# Protein content of human knee articular cartilage from an osteoarthritis degradomics study, before N-terminal peptide enrichment

Proteins were extracted from human knee cartilage obtained in an osteoarthritis study. Their free amino groups were blocked by reductive dimethylation before trypsin digestion. This digest was taken before the step that enriches N-terminal peptides, so it reflects which proteins the tissue contains rather than where they were cleaved. The study focused on cartilage-degrading proteases, including the secreted serine protease HtrA1.

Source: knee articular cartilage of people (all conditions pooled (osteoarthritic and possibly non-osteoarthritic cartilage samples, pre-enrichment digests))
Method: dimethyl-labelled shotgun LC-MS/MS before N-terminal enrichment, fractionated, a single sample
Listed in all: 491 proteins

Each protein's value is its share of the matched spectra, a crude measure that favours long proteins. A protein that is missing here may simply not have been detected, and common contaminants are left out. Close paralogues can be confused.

Collagen alpha-1(II) chain (COL2A1); 12%
Aggrecan core protein (ACAN); 8.3%
Fibronectin (FN1); 7.7%
Cartilage oligomeric matrix protein (COMP); 7.5%
Biglycan (BGN); 5.2%
Fibromodulin (FMOD); 3.6%
Collagen alpha-1(III) chain (COL3A1); 3.6%
Collagen alpha-3(VI) chain (COL6A3); 3%
Prolargin (PRELP); 2.5%
Hyaluronan and proteoglycan link protein 1 (HAPLN1); 2.5%
Tenascin (TNC); 2.5%
Cartilage intermediate layer protein 1 (CILP); 2.3%
Vimentin (VIM); 1.9%
Collagen alpha-2(I) chain (COL1A2); 1.7%
Collagen alpha-1(I) chain (COL1A1); 1.7%
Decorin (DCN); 1.6%
Clusterin (CLU); 1.4%
Collagen alpha-2(VI) chain (COL6A2); 1.3%
Fibrinogen alpha chain (FGA); 1.3%
Albumin (ALB); 1.2%
Collagen alpha-1(VI) chain (COL6A1); 1.1%
Cartilage intermediate layer protein 2 (CILP2); 0.96%
Tenascin-X (TNXB); 0.8%
Fibrinogen beta chain (FGB); 0.76%
Lumican (LUM); 0.76%
Phospholipase A2, membrane associated (PLA2G2A); 0.71%
Collagen alpha-2(V) chain (COL5A2); 0.64%
Mimecan (OGN); 0.61%
Actin, cytoplasmic 1 (ACTB); 0.57%
Chondroadherin (CHAD); 0.53%
Transforming growth factor-beta-induced protein ig-h3 (TGFBI); 0.49%
Lysozyme C (LYZ); 0.48%
Collagen alpha-2(XI) chain (COL11A2); 0.47%
Prelamin-A/C (LMNA); 0.46%
Basement membrane-specific heparan sulfate proteoglycan core protein (HSPG2); 0.45%
Proteoglycan 4 (PRG4); 0.43%
Apolipoprotein E (APOE); 0.38%
Sushi repeat-containing protein SRPX2 (SRPX2); 0.35%
Fibulin-1 (FBLN1); 0.33%
Vitronectin (VTN); 0.32%
Serotransferrin (TF); 0.3%
Pyruvate kinase PKM (PKM); 0.3%
Fibrinogen gamma chain (FGG); 0.3%
EGF-containing fibulin-like extracellular matrix protein 1 (EFEMP1); 0.29%
Thrombospondin-1 (THBS1); 0.28%
Complement C3 (C3); 0.27%
Serum amyloid P-component (APCS); 0.27%
Annexin A2 (ANXA2); 0.27%
Collagen alpha-1(XII) chain (COL12A1); 0.26%
Serine protease HTRA1 (HTRA1); 0.25%
Collagen alpha-1(XI) chain (COL11A1); 0.24%
Extracellular superoxide dismutase [Cu-Zn] (SOD3); 0.23%
Transthyretin (TTR); 0.23%
Gelsolin (GSN); 0.21%
Annexin A1 (ANXA1); 0.21%
Apolipoprotein A-I (APOA1); 0.21%
Procollagen C-endopeptidase enhancer 1 (PCOLCE); 0.21%
Complement C4-A (C4A/C4B); 0.2%
Alpha-enolase (ENO1); 0.2%
Complement factor H (CFH); 0.2%
Hemoglobin subunit alpha (HBA1); 0.18%
Thrombospondin-4 (THBS4); 0.17%
Matrilin-3 (MATN3); 0.16%
Lactadherin (MFGE8); 0.16%
C-type lectin domain family 11 member A (CLEC11A); 0.16%
Complement C1q subcomponent subunit B (C1QB); 0.16%
Annexin A5 (ANXA5); 0.16%
Histone H3.3 (H3-3A); 0.16%
Histone H4 (H4C1); 0.15%
Glyceraldehyde-3-phosphate dehydrogenase (GAPDH); 0.15%
Histone H2A type 1-B/E (H2AC4/H2AC25/H2AC6); 0.15%
Myosin-1 (MYH1); 0.15%
Angiogenin (ANG); 0.14%
Collagen alpha-1(V) chain (COL5A1); 0.14%
Procollagen C-endopeptidase enhancer 2 (PCOLCE2); 0.13%
Plectin (PLEC); 0.12%
Adipocyte enhancer-binding protein 1 (AEBP1); 0.12%
Actin, alpha cardiac muscle 1 (ACTC1); 0.11%
Phosphoglycerate kinase 1 (PGK1); 0.1%
Cartilage acidic protein 1 (CRTAC1); 0.1%
Pigment epithelium-derived factor (SERPINF1); 0.095%
ATP synthase F(1) complex subunit alpha, mitochondrial (ATP5F1A); 0.094%
Fibroblast growth factor-binding protein 2 (FGFBP2); 0.092%
Apolipoprotein A-IV (APOA4); 0.086%
Complement factor D (CFD); 0.085%
Target of Nesh-SH3 (ABI3BP); 0.084%
Heat shock cognate 71 kDa protein (HSPA8); 0.083%
Collagen alpha-1(XIV) chain (COL14A1); 0.083%
Angiopoietin-related protein 2 (ANGPTL2); 0.08%
ATP synthase F(1) complex subunit beta, mitochondrial (ATP5F1B); 0.079%
Immunoglobulin kappa light chain (P0DOX7); 0.077%
Asporin (ASPN); 0.075%
Alpha-crystallin B chain (CRYAB); 0.075%
Collagen alpha-1(XV) chain (COL15A1); 0.073%
Haptoglobin (HP); 0.072%
Matrix Gla protein (MGP); 0.071%
Protein disulfide-isomerase A3 (PDIA3); 0.071%
Alpha-2-HS-glycoprotein (AHSG); 0.07%
Tubulin alpha-1B chain (TUBA1B); 0.069%
Peroxiredoxin-1 (PRDX1); 0.068%
Histone H2B type 1-K (H2BC12/H2BC11/H2BC17/…); 0.068%
Tubulin beta chain (TUBB); 0.067%
Collagen alpha-1(XXII) chain (COL22A1); 0.067%
Immunoglobulin kappa variable 3-20 (IGKV3-20); 0.066%
Phosphoglycerate mutase 1 (PGAM1); 0.065%
Heat shock 70 kDa protein 1A (HSPA1A/HSPA1B); 0.064%
Protein AMBP (AMBP); 0.064%
Ribonuclease 4 (RNASE4); 0.063%
Endoplasmic reticulum chaperone BiP (HSPA5); 0.063%
Alpha-1-antichymotrypsin (SERPINA3); 0.061%
Collagen alpha-3(IX) chain (COL9A3); 0.057%
Versican core protein (VCAN); 0.057%
Alpha-2-macroglobulin (A2M); 0.057%
Moesin (MSN); 0.056%
Peptidyl-prolyl cis-trans isomerase A (PPIA); 0.056%
Putative EP400-like protein (EP400P1/EP400); 0.055%
Protein disulfide-isomerase (P4HB); 0.055%
Annexin A4 (ANXA4); 0.055%
Collagen alpha-1(IX) chain (COL9A1); 0.054%
Inter-alpha-trypsin inhibitor heavy chain H1 (ITIH1); 0.054%
Complement component C9 (C9); 0.054%
Prothrombin (F2); 0.051%
Annexin A6 (ANXA6); 0.051%
Periostin (POSTN); 0.05%
Beta-2-glycoprotein 1 (APOH); 0.05%
Immunoglobulin kappa variable 1-27 (IGKV1-27); 0.05%
SPARC-related modular calcium-binding protein 2 (SMOC2); 0.048%
Heat shock protein beta-1 (HSPB1); 0.048%
Complement C1q subcomponent subunit C (C1QC); 0.047%
Neuroblast differentiation-associated protein AHNAK (AHNAK); 0.046%
C-type lectin domain family 3 member A (CLEC3A); 0.045%
Immunoglobulin heavy constant gamma 3 (IGHG3); 0.045%
Tetranectin (CLEC3B); 0.045%
Collagen alpha-5(IV) chain (COL4A5); 0.044%
Immunoglobulin kappa variable 4-1 (IGKV4-1); 0.044%
Endoplasmin (HSP90B1); 0.043%
Actin, cytoplasmic 2 (ACTG1); 0.043%
Hemopexin (HPX); 0.043%
Fructose-bisphosphate aldolase A (ALDOA); 0.043%
Peroxisomal succinyl-coenzyme A thioesterase (ACOT4); 0.042%
Immunoglobulin heavy constant alpha 1 (IGHA1); 0.042%
Galectin-1 (LGALS1); 0.04%
Plasminogen (PLG); 0.04%
Sarcoplasmic/endoplasmic reticulum calcium ATPase 1 (ATP2A1); 0.039%
Tropomyosin alpha-1 chain (TPM1); 0.039%
Protein disulfide-isomerase A6 (PDIA6); 0.039%
Triosephosphate isomerase (TPI1); 0.038%
Beta-crystallin B3 (CRYBB3); 0.038%
Complement factor B (CFB); 0.038%
Dermatopontin (DPT); 0.037%
Myosin-6 (MYH6); 0.036%
Inter-alpha-trypsin inhibitor heavy chain H2 (ITIH2); 0.036%
Ferritin light chain (FTL); 0.034%
Immunoglobulin kappa variable 3D-11 (IGKV3D-11/IGKV3-11); 0.033%
Beta-crystallin A3 (CRYBA1); 0.033%
SPARC-related modular calcium-binding protein 1 (SMOC1); 0.033%
Immunoglobulin kappa variable 3-15 (IGKV3-15); 0.031%
Serpin H1 (SERPINH1); 0.031%
Immunoglobulin lambda-like polypeptide 5 (IGLL5/IGLC1/IGLC2); 0.031%
Immunoglobulin heavy variable 3-72 (IGHV3-72); 0.031%
Alpha-actinin-1 (ACTN1); 0.031%
Leukocyte cell-derived chemotaxin-2 (LECT2); 0.03%
Ribosome-binding protein 1 (RRBP1); 0.03%
EGF-like repeat and discoidin I-like domain-containing protein 3 (EDIL3); 0.03%
N-acetylmuramoyl-L-alanine amidase (PGLYRP2); 0.029%
Collagen alpha-1(XVI) chain (COL16A1); 0.028%
Coiled-coil domain-containing protein 80 (CCDC80); 0.028%
Antithrombin-III (SERPINC1); 0.028%
Collagen alpha-2(IX) chain (COL9A2); 0.027%
Growth/differentiation factor 10 (GDF10); 0.027%
Heterogeneous nuclear ribonucleoproteins A2/B1 (HNRNPA2B1); 0.026%
Desmin (DES); 0.026%
Thrombospondin-3 (THBS3); 0.026%
Olfactomedin-like protein 3 (OLFML3); 0.025%
Nidogen-2 (NID2); 0.025%
Macrophage migration inhibitory factor (MIF); 0.025%
Collagen alpha-1(XVIII) chain (COL18A1); 0.025%
Ceruloplasmin (CP); 0.025%
Kininogen-1 (KNG1); 0.025%
Ubiquitin-like modifier-activating enzyme 1 (UBA1); 0.025%
72 kDa type IV collagenase (MMP2); 0.024%
Collagen alpha-2(IV) chain (COL4A2); 0.024%
SH3 domain-binding glutamic acid-rich-like protein 3 (SH3BGRL3); 0.024%
Fibulin-7 (FBLN7); 0.024%
14-3-3 protein epsilon (YWHAE); 0.024%
Elongation factor 1-alpha 1 (EEF1A1/EEF1A1P5); 0.024%
Matrilin-2 (MATN2); 0.023%
Anosmin-1 (ANOS1); 0.023%
Transgelin-2 (TAGLN2); 0.023%
EH domain-containing protein 2 (EHD2); 0.022%
Elongation factor 2 (EEF2); 0.022%
Leukocyte cell-derived chemotaxin 1 (CNMD); 0.022%
EMILIN-1 (EMILIN1); 0.022%
Heterogeneous nuclear ribonucleoprotein M (HNRNPM); 0.021%
Complement component C8 alpha chain (C8A); 0.021%
Immunoglobulin lambda variable 3-21 (IGLV3-21); 0.021%
Collagen triple helix repeat-containing protein 1 (CTHRC1); 0.021%
Myosin-4 (MYH4); 0.021%
Transcription intermediary factor 1-beta (TRIM28); 0.02%
Melanotransferrin (MELTF); 0.02%
Spectrin alpha chain, non-erythrocytic 1 (SPTAN1); 0.02%
Chitinase-3-like protein 1 (CHI3L1); 0.02%
Neutral alpha-glucosidase AB (GANAB); 0.02%
Fibrillin-1 (FBN1); 0.019%
Lamin-B2 (LMNB2); 0.019%
Immunoglobulin kappa variable 1-6 (IGKV1-6); 0.019%
Titin (TTN); 0.019%
Small ribosomal subunit protein uS2 (RPSA); 0.019%
Macrophage-capping protein (CAPG); 0.019%
ATP-binding cassette sub-family F member 1 (ABCF1); 0.019%
Complement component C8 gamma chain (C8G); 0.019%
Stromelysin-1 (MMP3); 0.019%
Secreted frizzled-related protein 3 (FRZB); 0.018%
Plasma serine protease inhibitor (SERPINA5); 0.018%
Immunoglobulin heavy constant mu (IGHM); 0.018%
HHIP-like protein 2 (HHIPL2); 0.018%
14-3-3 protein gamma (YWHAG); 0.018%
Cadherin-1 (CDH1); 0.018%
Alpha-crystallin A chain (CRYAA); 0.018%
Rho GDP-dissociation inhibitor 1 (ARHGDIA); 0.018%
Heterogeneous nuclear ribonucleoprotein A1 (HNRNPA1); 0.017%
Myosin-2 (MYH2); 0.017%
Isocitrate dehydrogenase [NADP] cytoplasmic (IDH1); 0.017%
Vitrin (VIT); 0.017%
PRA1 family protein 3 (ARL6IP5); 0.017%
Prolow-density lipoprotein receptor-related protein 1 (LRP1); 0.017%
Ferritin heavy chain (FTH1); 0.017%
Retinoic acid receptor responder protein 2 (RARRES2); 0.017%
Lysyl oxidase homolog 3 (LOXL3); 0.016%
Antileukoproteinase (SLPI); 0.016%
Histone H1.0 (H1-0); 0.016%
Tropomyosin alpha-4 chain (TPM4); 0.016%
Collagen alpha-1(XIX) chain (COL19A1); 0.016%
Inter-alpha-trypsin inhibitor heavy chain H6 (ITIH6); 0.016%
Filamin-A (FLNA); 0.015%
Leucine-rich alpha-2-glycoprotein (LRG1); 0.015%
Glia-derived nexin (SERPINE2); 0.015%
Fascin (FSCN1); 0.015%
Creatine kinase M-type (CKM); 0.015%
Calcyphosin (CAPS); 0.015%
Dihydropyrimidinase-related protein 2 (DPYSL2); 0.015%
L-lactate dehydrogenase A chain (LDHA); 0.015%
Inter-alpha-trypsin inhibitor heavy chain H4 (ITIH4); 0.015%
Tropomyosin alpha-3 chain (TPM3); 0.014%
Bifunctional 3'-phosphoadenosine 5'-phosphosulfate synthase 2 (PAPSS2); 0.014%
Destrin (DSTN); 0.014%
Metalloproteinase inhibitor 2 (TIMP2); 0.014%
Non-selective voltage-gated ion channel VDAC1 (VDAC1); 0.014%
Secreted frizzled-related protein 1 (SFRP1); 0.014%
Myoferlin (MYOF); 0.014%
Vitamin D-binding protein (GC); 0.014%
Myosin regulatory light chain 2, atrial isoform (MYL7); 0.014%
Transitional endoplasmic reticulum ATPase (VCP); 0.014%
Cofilin-1 (CFL1); 0.013%
Matrilin-4 (MATN4); 0.013%
Transketolase (TKT); 0.013%
Laminin subunit beta-2 (LAMB2); 0.013%
Complement C1r subcomponent (C1R); 0.013%
Profilin-1 (PFN1); 0.013%
Glutathione S-transferase P (GSTP1); 0.013%
Fin bud initiation factor homolog (FIBIN); 0.013%
Sushi, nidogen and EGF-like domain-containing protein 1 (SNED1); 0.013%
Laminin subunit gamma-1 (LAMC1); 0.013%
F-actin-capping protein subunit alpha-2 (CAPZA2); 0.013%
F-actin-capping protein subunit beta (CAPZB); 0.013%
Laminin subunit alpha-4 (LAMA4); 0.013%
Metalloproteinase inhibitor 1 (TIMP1); 0.013%
Complement component C8 beta chain (C8B); 0.013%
Prostaglandin-H2 D-isomerase (PTGDS); 0.013%
Myosin-9 (MYH9); 0.012%
Peroxiredoxin-6 (PRDX6); 0.012%
Retinol-binding protein 4 (RBP4); 0.012%
Alpha-1B-glycoprotein (A1BG); 0.012%
Histidine-rich glycoprotein (HRG); 0.012%
Dolichyl-diphosphooligosaccharide--protein glycosyltransferase subunit 1 (RPN1); 0.012%
Carboxypeptidase B2 (CPB2); 0.012%
Fibronectin type III domain-containing protein 1 (FNDC1); 0.012%
Endogenous retrovirus group K member 10 Pro protein (ERVK-10/HERVK_113/ERVK-7); 0.012%
Small ribosomal subunit protein uS13 (RPS18); 0.012%
Flavin reductase (NADPH) (BLVRB); 0.01%
Staphylococcal nuclease domain-containing protein 1 (SND1); 0.01%
Heat shock protein HSP 90-beta (HSP90AB1); 0.01%
Myosin regulatory light chain 12B (MYL12B/MYL12A); 0.01%
Peptidyl-prolyl cis-trans isomerase FKBP10 (FKBP10); 0.01%
Serine protease HTRA3 (HTRA3); 0.01%
Calponin-2 (CNN2); 0.01%
Ras GTPase-activating-like protein IQGAP1 (IQGAP1); 0.01%
Vinculin (VCL); 0.01%
Polyubiquitin-B (UBB/UBC/RPS27A/…); 0.01%
Complement C5 (C5); 0.01%
Peroxiredoxin-2 (PRDX2); 0.01%
Band 4.1-like protein 2 (EPB41L2); 0.01%
Immunoglobulin lambda variable 3-19 (IGLV3-19); 0.01%
Lipopolysaccharide-binding protein (LBP); 0.01%
Clathrin heavy chain 1 (CLTC); 0.01%
Superoxide dismutase [Cu-Zn] (SOD1); 0.01%
Glucose-6-phosphate isomerase (GPI); 0.01%
Aconitate hydratase, mitochondrial (ACO2); 0.01%
Peptidyl-prolyl cis-trans isomerase B (PPIB); 0.0094%
Lysyl oxidase homolog 2 (LOXL2); 0.0094%
Aldo-keto reductase family 1 member C4 (AKR1C4/AKR1C3/AKR1C2/…); 0.0094%
Protein-glutamine gamma-glutamyltransferase 2 (TGM2); 0.0094%
Alpha-actinin-4 (ACTN4); 0.0094%
Small ribosomal subunit protein uS4 (RPS9); 0.0094%
Peptidyl-prolyl cis-trans isomerase FKBP1A (FKBP1A); 0.0094%
Myosin regulatory light chain 11 (MYL11); 0.0094%
Endoplasmic reticulum resident protein 44 (ERP44); 0.0094%
Myosin light chain 4 (MYL4); 0.0094%
Creatine kinase S-type, mitochondrial (CKMT2); 0.0094%
Rab GDP dissociation inhibitor beta (GDI2); 0.0094%
Annexin A11 (ANXA11); 0.0094%
Sarcalumenin (SRL); 0.0094%
ADP/ATP translocase 2 (SLC25A5); 0.0094%
Osteomodulin (OMD); 0.0094%
Heterogeneous nuclear ribonucleoprotein H (HNRNPH1); 0.0094%
SPARC (SPARC); 0.0094%
Hyaluronan and proteoglycan link protein 3 (HAPLN3); 0.0084%
Matrix-remodeling-associated protein 5 (MXRA5); 0.0084%
Adenylate kinase isoenzyme 1 (AK1); 0.0084%
Malate dehydrogenase, mitochondrial (MDH2); 0.0084%
Histone H1.4 (H1-4/H1-3/H1-2); 0.0084%
Talin-1 (TLN1); 0.0084%
Caveolae-associated protein 1 (CAVIN1); 0.0084%
Electrogenic aspartate/glutamate antiporter SLC25A12, mitochondrial (SLC25A12); 0.0084%
Myoglobin (MB); 0.0084%
Heterogeneous nuclear ribonucleoprotein K (HNRNPK); 0.0084%
Large ribosomal subunit protein eL6 (RPL6); 0.0084%
Fibulin-5 (FBLN5); 0.0084%
Complement C1q subcomponent subunit A (C1QA); 0.0084%
Band 3 anion transport protein (SLC4A1); 0.0084%
Small ribosomal subunit protein eS28 (RPS28); 0.0084%
Fructose-bisphosphate aldolase C (ALDOC); 0.0084%
Complement C1s subcomponent (C1S); 0.0084%
Myosin light polypeptide 6 (MYL6); 0.0084%
Large ribosomal subunit protein uL2 (RPL8); 0.0084%
Small ribosomal subunit protein eS21 (RPS21); 0.0084%
Melanoma-derived growth regulatory protein (MIA); 0.0084%
C4b-binding protein alpha chain (C4BPA); 0.0084%
Heterogeneous nuclear ribonucleoprotein H3 (HNRNPH3); 0.0084%
Thioredoxin domain-containing protein 5 (TXNDC5); 0.0084%
Major vault protein (MVP); 0.0084%
Small ribosomal subunit protein uS10 (RPS20); 0.0073%
Large ribosomal subunit protein eL15 (RPL15); 0.0073%
Actin-related protein 2 (ACTR2); 0.0073%
Ubiquitin carboxyl-terminal hydrolase 5 (USP5); 0.0073%
Septin-7 (SEPTIN7); 0.0073%
Translocon-associated protein subunit delta (SSR4); 0.0073%
Netrin-1 (NTN1); 0.0073%
Large ribosomal subunit protein uL3 (RPL3); 0.0073%
Splicing factor, proline- and glutamine-rich (SFPQ); 0.0073%
Protein-lysine 6-oxidase (LOX); 0.0073%
Programmed cell death protein 6 (PDCD6); 0.0073%
Tumor protein D54 (TPD52L2); 0.0073%
Neurocan core protein (NCAN); 0.0073%
Thrombospondin-2 (THBS2); 0.0073%
Alpha-actinin-2 (ACTN2); 0.0073%
Heterogeneous nuclear ribonucleoprotein U (HNRNPU); 0.0073%
StAR-related lipid transfer protein 9 (STARD9); 0.0073%
Septin-11 (SEPTIN11); 0.0073%
Chromodomain-helicase-DNA-binding protein 9 (CHD9); 0.0073%
Four and a half LIM domains protein 1 (FHL1); 0.0073%
Methanethiol oxidase (SELENBP1); 0.0073%
Vigilin (HDLBP); 0.0073%
Large ribosomal subunit protein uL24 (RPL26/RPL26L1); 0.0073%
Small ribosomal subunit protein eS1 (RPS3A); 0.0073%
Lysosomal alpha-glucosidase (GAA); 0.0073%
Protein S100-B (S100B); 0.0073%
Coagulation factor XII (F12); 0.0073%
Large ribosomal subunit protein uL10 (RPLP0); 0.0073%
Prolyl 4-hydroxylase subunit alpha-1 (P4HA1); 0.0073%
X-ray repair cross-complementing protein 6 (XRCC6); 0.0063%
BTB/POZ domain-containing protein KCTD12 (KCTD12); 0.0063%
Ribonuclease inhibitor (RNH1); 0.0063%
UDP-glucose 6-dehydrogenase (UGDH); 0.0063%
Heat shock 70 kDa protein 4 (HSPA4); 0.0063%
Dihydropyrimidinase-related protein 3 (DPYSL3); 0.0063%
Chondroitin sulfate proteoglycan 4 (CSPG4); 0.0063%
Immunoglobulin lambda variable 3-10 (IGLV3-10/IGLV3-25); 0.0063%
Cathepsin D (CTSD); 0.0063%
Protein disulfide-isomerase A4 (PDIA4); 0.0063%
Zinc-alpha-2-glycoprotein (AZGP1); 0.0063%
Collagen alpha-1(VIII) chain (COL8A1); 0.0063%
ATP synthase peripheral stalk subunit OSCP, mitochondrial (ATP5PO); 0.0063%
ADP-ribosylation factor 3 (ARF3/ARF1); 0.0063%
Small ribosomal subunit protein eS8 (RPS8); 0.0063%
Large ribosomal subunit protein eL42 (RPL36A/RPL36AL); 0.0063%
Transcriptional activator protein Pur-alpha (PURA); 0.0063%
EGF-containing fibulin-like extracellular matrix protein 2 (EFEMP2); 0.0063%
Proteasome activator complex subunit 1 (PSME1); 0.0063%
Protein-L-isoaspartate(D-aspartate) O-methyltransferase (PCMT1); 0.0063%
Heterogeneous nuclear ribonucleoprotein A3 (HNRNPA3); 0.0063%
Olfactomedin-like protein 1 (OLFML1); 0.0063%
Reticulocalbin-3 (RCN3); 0.0063%
Copine-9 (CPNE9); 0.0063%
Aspartate--tRNA ligase, cytoplasmic (DARS1); 0.0063%
Immunoglobulin kappa variable 2-40 (IGKV2-40); 0.0052%
Immunoglobulin heavy variable 1-2 (IGHV1-2); 0.0052%
Large ribosomal subunit protein uL4 (RPL4); 0.0052%
Stomatin (STOM); 0.0052%
Large ribosomal subunit protein eL13 (RPL13); 0.0052%
Extracellular matrix protein 2 (ECM2); 0.0052%
Annexin A7 (ANXA7); 0.0052%
Alpha-1-acid glycoprotein 1 (ORM1); 0.0052%
Beta-crystallin B2 (CRYBB2); 0.0052%
Tripeptidyl-peptidase 1 (TPP1); 0.0052%
Galectin-8 (LGALS8); 0.0052%
Dihydrolipoyllysine-residue succinyltransferase component of 2-oxoglutarate dehydrogenase complex, mitochondrial (DLST); 0.0052%
Protein SEC13 homolog (SEC13); 0.0052%
Large ribosomal subunit protein uL18 (RPL5); 0.0052%
Cadherin-13 (CDH13); 0.0052%
Actin-related protein 3 (ACTR3); 0.0052%
Small ribosomal subunit protein uS9 (RPS16); 0.0052%
Large ribosomal subunit protein uL5 (RPL11); 0.0052%
Caveolin-1 (CAV1); 0.0052%
C-terminal-binding protein 1 (CTBP1); 0.0052%
Autotaxin (ENPP2); 0.0052%
Extracellular matrix protein 1 (ECM1); 0.0052%
Golgi apparatus protein 1 (GLG1); 0.0052%
Caveolae-associated protein 3 (CAVIN3); 0.0052%
Non-selective voltage-gated ion channel VDAC3 (VDAC3); 0.0052%
Heat shock 70 kDa protein 6 (HSPA6); 0.0052%
Probable ATP-dependent RNA helicase DDX17 (DDX17); 0.0052%
Beta-enolase (ENO3); 0.0052%
Soluble scavenger receptor cysteine-rich domain-containing protein SSC5D (SSC5D); 0.0052%
Actin-related protein 2/3 complex subunit 2 (ARPC2); 0.0052%
Alpha-1-antitrypsin (SERPINA1); 0.0052%
Natriuretic peptides A (NPPA); 0.0052%
Nucleoside diphosphate kinase A (NME1/NME2); 0.0052%
Trifunctional enzyme subunit beta, mitochondrial (HADHB); 0.0052%
Neutrophil defensin 1 (DEFA1/DEFA3); 0.0052%
Collagen alpha-1(VII) chain (COL7A1); 0.0052%
Ectonucleotide pyrophosphatase/phosphodiesterase family member 1 (ENPP1); 0.0042%
Ras-related protein R-Ras (RRAS); 0.0042%
Delta-aminolevulinic acid dehydratase (ALAD); 0.0042%
Carbonyl reductase [NADPH] 1 (CBR1); 0.0042%
Large ribosomal subunit protein uL30 (RPL7); 0.0042%
Polypyrimidine tract-binding protein 1 (PTBP1); 0.0042%
Elongation factor 1-gamma (EEF1G); 0.0042%
Basigin (BSG); 0.0042%
Stress-70 protein, mitochondrial (HSPA9); 0.0042%
Matrin-3 (MATR3); 0.0042%
Fibulin-2 (FBLN2); 0.0042%
Cytochrome c (CYCS); 0.0042%
Serine/arginine-rich splicing factor 1 (SRSF1); 0.0042%
Septin-2 (SEPTIN2); 0.0042%
Platelet-derived growth factor receptor-like protein (PDGFRL); 0.0042%
von Willebrand factor A domain-containing protein 1 (VWA1); 0.0042%
Podocan-like protein 1 (PODNL1); 0.0042%
Prohibitin-2 (PHB2); 0.0042%
Nucleoprotein TPR (TPR); 0.0042%
Glial fibrillary acidic protein (GFAP); 0.0042%
Cystatin-C (CST3); 0.0042%
Tropomyosin beta chain (TPM2); 0.0042%
Hemoglobin subunit delta (HBD); 0.0042%
Collagen alpha-1(IV) chain (COL4A1); 0.0042%
Non-selective voltage-gated ion channel VDAC2 (VDAC2); 0.0042%
ATP-dependent 6-phosphofructokinase, platelet type (PFKP); 0.0042%
UTP--glucose-1-phosphate uridylyltransferase (UGP2); 0.0042%
Purine nucleoside phosphorylase (PNP); 0.0042%
Poly(rC)-binding protein 1 (PCBP1); 0.0031%
Aspartate aminotransferase, mitochondrial (GOT2); 0.0031%
Haptoglobin-related protein (HPR); 0.0031%
Immunoglobulin J chain (JCHAIN); 0.0031%
Protein kinase C and casein kinase substrate in neurons protein 2 (PACSIN2); 0.0031%
Drebrin-like protein (DBNL); 0.0031%
Cytokine-like protein 1 (CYTL1); 0.0031%
14-3-3 protein theta (YWHAQ); 0.0031%
Guanine nucleotide-binding protein G(I)/G(S)/G(T) subunit beta-1 (GNB1); 0.0031%
Actin-related protein 2/3 complex subunit 4 (ARPC4); 0.0031%
Palmitoyl-protein thioesterase 1 (PPT1); 0.0031%
Leukotriene A-4 hydrolase (LTA4H); 0.0031%
Pyruvate dehydrogenase E1 component subunit alpha, somatic form, mitochondrial (PDHA1); 0.0031%
Perilipin-1 (PLIN1); 0.0031%
Gremlin-1 (GREM1); 0.0031%
Inter-alpha-trypsin inhibitor heavy chain H5 (ITIH5); 0.0031%
Cytochrome b-c1 complex subunit 8 (UQCRQ); 0.0031%
14-3-3 protein zeta/delta (YWHAZ); 0.0031%
Glycogen phosphorylase, brain form (PYGB); 0.0031%
Lactotransferrin (LTF); 0.0031%
Immunoglobulin heavy constant alpha 2 (IGHA2); 0.0031%
CD109 antigen (CD109); 0.0031%
Myosin-3 (MYH3); 0.0031%
Non-POU domain-containing octamer-binding protein (NONO); 0.0031%
Sulfhydryl oxidase 1 (QSOX1); 0.0031%
WD repeat-containing protein 1 (WDR1); 0.0031%
Myosin light chain 1/3, skeletal muscle isoform (MYL1); 0.0031%
Glycogen phosphorylase, liver form (PYGL); 0.0031%
Proteasome subunit alpha type-1 (PSMA1); 0.0031%
Proteasome subunit beta type-6 (PSMB6); 0.0031%
Phosphatidylethanolamine-binding protein 1 (PEBP1); 0.0031%
Sorting nexin-5 (SNX5); 0.0031%

Values are each protein's share of the sample's spectra, not absolute amounts. Extracellular matrix proteins dominate: type II collagen, aggrecan and its link protein, cartilage oligomeric matrix protein, small leucine-rich proteoglycans such as biglycan, fibromodulin and decorin, and the cartilage intermediate layer proteins. Fibrinogen chains, albumin and complement C3 also appear, probably from synovial fluid or blood reaching the tissue. HtrA1 itself is detected among the more abundant proteins.